Saccharomyces cerevisiae SVF1, Ceramide-binding protein SVF1 [Q05515]

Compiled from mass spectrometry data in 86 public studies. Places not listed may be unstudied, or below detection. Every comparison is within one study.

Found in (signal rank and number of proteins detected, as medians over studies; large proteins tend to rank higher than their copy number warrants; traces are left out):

cultured cells: #800 of 3000 (80 studies, middle half 640 to 1000)
meiotic cells: #1100 of 2600 (1 study)
colonies: #1100 of 2500 (1 study)

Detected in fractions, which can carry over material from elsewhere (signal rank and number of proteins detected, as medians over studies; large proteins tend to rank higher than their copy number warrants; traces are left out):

cultured cells, soluble fraction: #420 of 2700 (2 studies, 260 to 580)
cultured cells, cytosol: #500 of 2600 (1 study)
cultured cells, nucleus: #750 of 3300 (1 study)
cultured cells, chromatin: #1100 of 4300 (2 studies, 830 to 1400)

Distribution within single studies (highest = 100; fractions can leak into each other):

fractions of cultured cells: whole 100, ER membranes, Rtn1 immunoisolation 19, crude membranes 18, carbonate-washed membranes 7
fractions of cultured cells: cytosol 100, 3,000 g pellet 25, 6,000 g pellet 24, 12,000 g pellet 23, down to 78,000 g pellet 5

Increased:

46 °C for 30 min vs 25 °C [soluble fraction of Saccharomyces cerevisiae cultures]: 1.8-fold (n=3)
0.45 mM H2O2 (15 min) vs untreated, monosome fraction [sucrose gradient fractions of formaldehyde-crosslinked cytoplasmic extracts from Saccharomyces cerevisiae BY4741 cells]: 3.9-fold (n=4)
10 mM 3-AT (15 min) vs untreated, monosome fraction [sucrose gradient fractions of formaldehyde-crosslinked cytoplasmic extracts from Saccharomyces cerevisiae BY4741 cells]: 6.9-fold (n=4)
desiccated and rehydrated soluble fraction vs total lysate [clarified lysate of Saccharomyces cerevisiae BY4742 cells from log-phase culture]: 2.1-fold (n=3)

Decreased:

37 °C for 60 min vs 25 °C, wild type [Saccharomyces cerevisiae cells]: 2-fold (n=3)
ethanol vs glucose as carbon source, wild type [Saccharomyces cerevisiae cells]: 1.6-fold (n=4)

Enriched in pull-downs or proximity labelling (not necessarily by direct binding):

wild-type uS5-FTP pull-down vs FTP alone [FTP affinity purifications from Saccharomyces cerevisiae cells]: quantified only in uS5 wild type (n=4)